# Vitis vinifera VIT_04s0008g06880 (ER membrane protein complex subunit 4)

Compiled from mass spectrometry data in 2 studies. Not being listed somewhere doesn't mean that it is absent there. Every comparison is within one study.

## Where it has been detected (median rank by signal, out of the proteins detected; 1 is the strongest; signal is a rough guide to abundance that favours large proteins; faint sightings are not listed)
- leaf petiole	no. 1300 of 3900 (1 study)
- leaf petiole (Vitis vinifera with Grapevine red blotch virus)	no. 1400 of 4000 (1 study)
- berry mesocarp	no. 880 of 1400 (1 study)
- young leaf (Vitis vinifera with Grapevine red blotch virus)	no. 1200 of 2400 (1 study)
- young leaf	no. 1500 of 2400 (1 study)
- leaf (Vitis vinifera with Grapevine red blotch virus)	no. 1700 of 3000 (1 study)
- leaf	no. 1700 of 2900 (1 study)

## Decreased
- berry mesocarp of Niagara Rosada grapevine; post-veraison vs pre-veraison: 2.4x (n=3)
- berry mesocarp of Niagara Rosada grapevine; post-veraison vs veraison: 1.7x (n=3)